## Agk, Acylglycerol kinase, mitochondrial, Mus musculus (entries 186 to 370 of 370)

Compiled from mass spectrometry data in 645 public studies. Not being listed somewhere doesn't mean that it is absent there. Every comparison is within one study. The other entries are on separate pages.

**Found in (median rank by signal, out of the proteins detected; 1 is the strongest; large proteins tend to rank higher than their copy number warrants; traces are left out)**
* colon  rank 2800 of 8200 (4 studies, 500 to 3000)
* liver  rank 2200 of 5300 (64 studies, middle half 1900 to 2700)
* peritoneal exudate cells  rank 2100 of 4700 (1 study)
* pancreas  rank 2700 of 7400 (2 studies)
* embryonic fibroblasts  rank 2500 of 6500 (18 studies, middle half 2100 to 3200)
* γδT17 cells  rank 2400 of 6100 (1 study)
* forepaw  rank 1900 of 3500 (1 study)
* Hoxb8-FL cells  rank 1600 of 2600 (1 study)
* submandibular gland  rank 2000 of 3900 (1 study)
* aorta  rank 2100 of 4400 (3 studies, 1900 to 2600)
* immortalized bone marrow-derived macrophages  rank 2400 of 5700 (2 studies, 1600 to 3200)
* embryonic cerebral cortex  rank 2500 of 6200 (2 studies, 1400 to 3600)
* intestinal organoids  rank 2300 of 5300 (2 studies, 2300 to 2400)
* small intestine  rank 2500 of 6000 (2 studies, 2000 to 3000)
* NIH-3T3 cells  rank 2400 of 5300 (6 studies, 1900 to 3700)
* hepatoma cells  rank 3000 of 8600 (1 study)
* GT1-7 cells  rank 2000 of 3700 (1 study)
* forearm bone  rank 2700 of 6400 (1 study)
* LM3 cells  rank 2500 of 5800 (1 study)
* somites  rank 2900 of 7500 (1 study)
* KP-1 cells  rank 2000 of 3600 (1 study)
* T-cell blasts  rank 2100 of 4100 (1 study)
* muscle  rank 2000 of 3500 (1 study)
* Th2 cells  rank 2800 of 7200 (2 studies, 1900 to 3800)
* KPK cells  rank 2000 of 3700 (1 study)
* anterior presomitic mesoderm  rank 2900 of 7500 (1 study)
* skin fibroblasts  rank 2500 of 5400 (1 study)
* subcutaneous adipose tissue  rank 2700 of 6200 (2 studies, 2300 to 3100)
* pelvis  rank 2700 of 6100 (1 study)
* femur  rank 2800 of 6200 (1 study)
* preosteoclasts  rank 2600 of 5600 (1 study)
* colon (Mus musculus with Citrobacter rodentium)  rank 2400 of 4700 (1 study)
* quadriceps muscle  rank 2300 of 4200 (2 studies, 2100 to 2500)
* calvarial osteoblasts  rank 2500 of 4800 (1 study)
* calvaria  rank 2400 of 4600 (1 study)
* gastrocnemius muscle  rank 2300 of 4300 (2 studies)
* primary myoblasts  rank 2500 of 5000 (2 studies, 1500 to 3500)
* alveolar type 2 cells  rank 2200 of 3700 (1 study)
* AML cells  rank 2700 of 5600 (1 study)
* visceral adipose tissue  rank 3400 of 8700 (1 study)
* muscle-tendon junction  rank 2100 of 3400 (1 study)
* blood basophils  rank 2200 of 3700 (1 study)
* RAW264.7 cells  rank 2700 of 5300 (3 studies, 2000 to 3300)
* gonadal adipose tissue  rank 2900 of 6400 (1 study)
* pancreatic epithelial cells  rank 2700 of 5400 (1 study)
* cortical thymic epithelial cells  rank 2000 of 2900 (1 study)
* gastruloids  rank 2700 of 5000 (1 study)
* sublingual gland  rank 2300 of 3900 (1 study)
* cecum  rank 2500 of 4200 (1 study)
* hippocampal graft (Homo sapiens with Mus musculus)  rank 3400 of 7600 (1 study)
* spleen T cells  rank 2300 of 3300 (1 study)
* bone marrow monocytes  rank 2500 of 4100 (1 study)
* retinal progenitor cells  rank 2800 of 4700 (1 study)
* posterior presomitic mesoderm  rank 3500 of 7400 (1 study)
* tenocytes  rank 3200 of 6200 (1 study)
* late 2-cell embryo  rank 2900 of 5200 (2 studies, 2700 to 3100)
* back skin  rank 2400 of 3600 (1 study)
* alveolar macrophages  rank 2600 of 4000 (1 study)
* NCU10K cells  rank 2500 of 3600 (1 study)
* pericytes  rank 2900 of 5000 (1 study)
* Hoxb8 progenitor cells  rank 2900 of 4800 (1 study)
* embryo  rank 3100 of 5400 (2 studies, 2800 to 3400)
* mIMCD3 cells  rank 3200 of 5500 (1 study)
* BMA3.1A7 cells  rank 3300 of 5500 (1 study)
* bone marrow neutrophils  rank 2900 of 4200 (1 study)
* CLU177 cells  rank 2800 of 4100 (1 study)
* MEF cells  rank 3200 of 5100 (1 study)
* MII oocytes  rank 3300 of 5200 (2 studies, 3100 to 3600)
* intestine  rank 4100 of 7800 (2 studies, 3600 to 4500)
* pancreatic cancer cells  rank 4700 of 7100 (1 study)

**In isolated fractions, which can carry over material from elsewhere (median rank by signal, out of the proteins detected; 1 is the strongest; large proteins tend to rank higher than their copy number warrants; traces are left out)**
* hippocampus, autophagic vesicles  rank 88 of 1800 (1 study)
* spleen, integral membranes  rank 160 of 2200 (1 study)
* mesothelial cells, membranes  rank 280 of 6000 (1 study)
* cerebral cortex, synaptosomes  rank 380 of 6400 (2 studies, 320 to 440)
* heart, membranes  rank 310 of 3800 (2 studies, 170 to 450)
* hippocampus, synaptosomes  rank 370 of 4800 (5 studies, 77 to 790)
* striatum, synaptic mitochondria  rank 190 of 1000 (1 study)
* brown adipose tissue, mitochondria  rank 380 of 2900 (2 studies, 340 to 410)
* brain, mitochondria  rank 340 of 2400 (3 studies, 240 to 390)
* hippocampus, P2 membrane fraction  rank 390 of 2900 (1 study)
* striatum, synaptic membranes  rank 400 of 2700 (2 studies, 390 to 420)
* heart, decellularized extracellular matrix  rank 410 of 2600 (1 study)
* heart, mitochondria  rank 330 of 1600 (4 studies, 310 to 390)
* cerebral cortex, synaptoneurosomes  rank 620 of 5500 (2 studies, 540 to 700)
* forebrain, integral membranes  rank 380 of 1900 (1 study)
* prefrontal cortex, synaptic membranes  rank 480 of 3100 (1 study)
* brown adipocytes, mitochondria  rank 490 of 3200 (1 study)
* brain and spinal cord, myelin  rank 580 of 4400 (1 study)
* brain, membranes  rank 620 of 3900 (3 studies, 580 to 950)
* frontal cortex, synaptosomes  rank 550 of 3000 (1 study)
* brain, synaptosomes  rank 440 of 1800 (1 study)
* striatum, synaptosomes  rank 670 of 4300 (2 studies, 220 to 1100)
* striatum synaptosomes, synaptosomes  rank 520 of 2500 (1 study)
* kidney, mitochondria  rank 410 of 1600 (1 study)
* urinary bladder, integral membranes  rank 450 of 1800 (1 study)
* hippocampus, FACS-sorted mossy fiber synaptosomes  rank 530 of 2400 (1 study)
* lung, integral membranes  rank 500 of 2200 (1 study)
* synaptosomes  rank 530 of 2300 (2 studies, 480 to 570)
* bone marrow, membranes  rank 1000 of 8500 (1 study)
* cortical neuron neurites, neurites  rank 740 of 4500 (1 study)
* brain microvessels, microvascular fragments  rank 1100 of 9100 (1 study)
* GT1-7 cells, mitochondria  rank 680 of 3400 (1 study)
* kidney, integral membranes  rank 480 of 1700 (1 study)
* brain, myelin  rank 480 of 1600 (1 study)
* inferior colliculus, synaptosome-enriched P2 fraction  rank 830 of 4700 (1 study)
* brain, synaptic vesicles  rank 680 of 3100 (1 study)
* cerebellum, synaptic membranes  rank 670 of 3000 (1 study)
* cortical neuron soma, soma  rank 930 of 5800 (1 study)
* GT1-7 cells, light organelle pellet  rank 770 of 3500 (1 study)
* kidney, extracted fraction  rank 620 of 2300 (1 study)
* hippocampus, synaptic membranes  rank 730 of 2900 (1 study)
* brain, synaptoneurosomes  rank 1000 of 4300 (1 study)
* embryonic stem cells, nucleus  rank 1300 of 6700 (1 study)
* retina, membranes  rank 1200 of 4200 (1 study)
* cerebral cortex, cytosol  rank 1700 of 8200 (1 study)
* small intestinal epithelial cells, membranes  rank 1900 of 6400 (1 study)

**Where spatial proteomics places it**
* mitochondrion  cortical neurons, primary neurons, kidney, liver, tibialis anterior muscle, E14TG2a cells

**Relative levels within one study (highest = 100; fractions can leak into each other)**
* brain 100, kidney 73, liver 37
* kidney 100, lung 75, thymus 46, spleen 42
* brain 100, kidney 66, liver 38
* brain 100, heart 44, stomach 41, lung 39, down to liver 13
* dorsal spinal cord 100, dorsal root ganglion 38, sciatic nerve 30, paw skin 29
* fractions of 4T1 cells: blebbisomes 100, 2800 g pellet 45, motile vesicles 32, large extracellular vesicles 10, down to small extracellular vesicles 1

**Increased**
* 4 weeks vs 1 week of age — brain of C57BL/6J mice — 1.5-fold (n=9)
* CYLD-deficient vs wild-type, day 4 of reprogramming — mouse embryonic fibroblasts and early iPSC colonies during reprogramming with Yamanaka factors — 1.7-fold (n=3)
* 2i + LIF medium vs serum + LIF medium — 46C mouse embryonic stem cells — 1.8-fold (n=2)
* COX10 knockout vs wild type — gastrocnemius muscle of adult male mice — 1.8-fold (n=3)
* Ssbp1 knockout vs control — ultrapure mitochondria isolated from hearts of 17-week-old mice — 1.7-fold (n=5)
* Tfam knockout vs control — Percoll-purified mitochondria from hearts of mice — 1.5-fold (n=2)
* 4 weeks vs 1 week of age — kidney of C57BL/6J mice — 1.6-fold (n=10)
* DEN-induced tumor vs saline-treated liver — mitochondria isolated from liver of adult C3H/HeJ mice — 1.6-fold (n=8)
* IMT vs vehicle, both on a chow diet — ultrapure mitochondria isolated from liver of adult male C57BL/6N mice on a chow diet — 1.7-fold (n=3)
* IMT vs vehicle, both on a high-fat diet — ultrapure mitochondria isolated from liver of adult male C57BL/6N mice on a high-fat diet — 1.7-fold (n=3)
* liver-specific Lonp1 knockout vs wild type — liver of mice — 2.7-fold (n=3)
* 4F mini-oocytes (day 21) vs in vivo fully grown oocytes — oocyte-like cells (mini-oocytes) induced in culture from mouse embryonic stem cells vs fully grown oocytes collected from ovaries of mice — 5.3-fold (n=3)
* 8F mini-oocytes (day 21) vs in vivo fully grown oocytes — oocyte-like cells (mini-oocytes) induced in culture from mouse embryonic stem cells vs fully grown oocytes collected from ovaries of mice — 4.2-fold (n=3)
* E15.5 vs E14 — neocortex lysate of CD-1 mice — 1.7-fold (n=3)
* Mettl9 knockout vs wild type — neural stem cells differentiated in culture from mouse E14 embryonic stem cells — 1.7-fold (n=3)
* postnatal day 10 vs day 5 — oocytes isolated from mouse ovaries — 5.5-fold (n=6)
* 24 h 2D culture of primary hepatocytes vs whole liver — primary hepatocytes isolated from liver of adult male C57BL/6NTac mice and 2D-cultured vs liver of adult male C57BL/6NTac mice — 2.6-fold (n=8)

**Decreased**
* anti-CD40 + IL-4 (40 h) vs naive — B cells purified from lymph nodes of adult C57BL/6 mice — 1.5-fold (n=3)
* anti-IgM + IL-4 (40 h) vs naive — B cells purified from lymph nodes of adult C57BL/6 mice — 1.7-fold (n=3)
* wild-type C. rodentium-attached cells (6 dpi) vs uninfected — EpCAM+ colonic epithelial cells sorted from distal colon of C57BL/6 mice — 1.5-fold (n=3)
* CRM12 C. rodentium-attached cells (6 dpi) vs uninfected — EpCAM+ colonic epithelial cells sorted from distal colon of C57BL/6 mice — 1.3-fold (n=3)
* Usp30 knockout vs wild type, IL-2 maintained — in vitro activated cytotoxic T lymphocytes from mouse, maintained in IL-2 — 4.7-fold (n=4)
* Usp30 knockout vs wild type, both restimulated with anti-CD3 for 4.5 h — in vitro activated cytotoxic T lymphocytes from mouse, maintained in IL-2 — 3.7-fold (n=4)
* Usp30 knockout vs wild type, both restimulated with anti-CD3 for 4.5 h plus cycloheximide — in vitro activated cytotoxic T lymphocytes from mouse, maintained in IL-2 — 4.5-fold (n=4)
* 24 h of epiblast-like cell induction vs untreated — mouse embryonic stem cells (E14TG2a) differentiated towards epiblast-like cells — 1.7-fold (n=4)
* 48 h of epiblast-like cell induction vs untreated — mouse embryonic stem cells (E14TG2a) differentiated towards epiblast-like cells — 2.7-fold (n=4)
* 72 h of epiblast-like cell induction vs untreated — mouse embryonic stem cells (E14TG2a) differentiated towards epiblast-like cells — 3-fold (n=4)
* serum/LIF steady state vs 2iL ground state — mouse E14Tg2a embryonic stem cells — 4.8-fold (n=3)
* epiblast-like stem cells (72 h) vs 2iL ground state — mouse E14Tg2a embryonic stem cells — 2.7-fold (n=3)
* 2iL to serum/LIF for 1 day vs 2iL — mouse E14Tg2a embryonic stem cells — 2-fold (n=3)
* 2iL to serum/LIF for 3 days vs 2iL — mouse E14Tg2a embryonic stem cells — 2.9-fold (n=3)
* 2iL to serum/LIF for 7 days vs 2iL — mouse E14Tg2a embryonic stem cells — 3-fold (n=3)
* epiblast-like cells (48 h differentiation) vs naive embryonic stem cells, both wild type — epiblast-like cells differentiated for 48 h from mouse J1 embryonic stem cells vs naive mouse J1 embryonic stem cells cultured in 2i/LIF — 2.7-fold (n=3)
* Rbm20 P635L knock-in vs wild type — NP-40 soluble fraction of left ventricles of 14-17 week old mice — 1.4-fold (n=6)
* Rbm20 R636Q knock-in vs wild type — NP-40 soluble fraction of left ventricles of 14-17 week old mice — 1.6-fold (n=6)
* day 4 neutrophils vs day 0 progenitors, control cells — neutrophils differentiated from mouse Hoxb8 cells for 4 days vs mouse Hoxb8 cell-derived progenitors, before differentiation — 2.1-fold (n=3)
* wild-type Citrobacter rodentium infection vs uninfected — intestinal epithelial cells isolated from the colon of mice — 1.3-fold (n=2)
* unilateral ureteral obstruction vs sham operation — kidney of adult mice — 2.3-fold (n=5)
* IL-4 vs untreated — cultured primary mouse mast cells — 1.5-fold (n=4)
* IgE and IL-4 vs untreated — cultured primary mouse mast cells — 1.7-fold (n=4)
* obese-mouse adipocyte EVs (ultracentrifugation) vs vehicle — SILAC heavy-labelled mouse MIN6 insulinoma cells — 1.7-fold (n=4)
* postnatal day 5 vs day 2 — oocytes isolated from mouse ovaries — 5.4-fold (n=6)
* activated (CD11a-positive) vs control (CD11a-negative) CD4+ T cells, in wild-type mice — flow-sorted splenic CD4+ T cells from Plasmodium chabaudi-infected mice at day 6 of infection — 1.6-fold (n=3)
* activated (CD11a-positive) vs control (CD11a-negative) CD4+ T cells, in P2rx7 knockout mice — flow-sorted splenic CD4+ T cells from Plasmodium chabaudi-infected mice at day 6 of infection — quantified only in P2rx7-/- control (n=3)
* smooth muscle-specific LRP1 knockout vs wild type — superior mesenteric artery of 14-week-old mice — 1.6-fold (n=4)

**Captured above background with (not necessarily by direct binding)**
* anti-TPR IP vs control rabbit serum IP — immunoprecipitates from wild-type E16.5 foetal testes of mice — quantified only in TPR IP (n=3)
* photocatalyst CAT-S labeling vs no-catalyst control — streptavidin pull-downs of mitochondrial proximity-labeled proteins from dissociated kidney cells of healthy C57BL/6 mice — 2-fold (n=3)
* APEX2 labeling vs APEX2-negative control — streptavidin pull-downs from ventral midbrain of adult mice with APEX2 expressed in dopaminergic neurons — 3.9-fold (n=4)

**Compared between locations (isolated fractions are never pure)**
* MoVes vs small EVs — extracellular vesicles from mouse 4T1 breast cancer cells — 76-fold higher (n=3)
* MoVes vs large EVs — extracellular vesicles from mouse 4T1 breast cancer cells — 2.7-fold higher (n=3)
* GFP-positive interneurons vs GFP-negative cells, both sham — Mus musculus — 4.8-fold lower (n=6)
* dorsal spinal cord vs dorsal root ganglia — Mus musculus — 2.7-fold higher (n=6)
* BFP-positive vs reporter-negative cells — FACS-sorted cells from mouse embryonic stem cell-derived gastruloids — 1.9-fold higher (n=3)
* kidney vs brain — Mus musculus — 1.4-fold lower (n=2)
* kidney vs brain — Mus musculus — 1.5-fold lower (n=2)
* liver vs brain — Mus musculus — 2.7-fold lower (n=2)
* liver vs brain — Mus musculus — 2.6-fold lower (n=2)
* lung vs liver, ZT7 — Mus musculus nuclear extract — 3-fold higher (n=3)
* nucleus vs cytosol — mouse neural stem cells — 1.6-fold higher (n=4)
* outer nuclear layer vs photoreceptor segments, in control mice — Mus musculus — 13-fold lower (n=6)
* right atrium vs right ventricle — heart tissue of mice — 1.6-fold lower (n=3)
* exosomes vs parental cell lysate — Mus musculus T-cell blasts — 10-fold lower (n=3)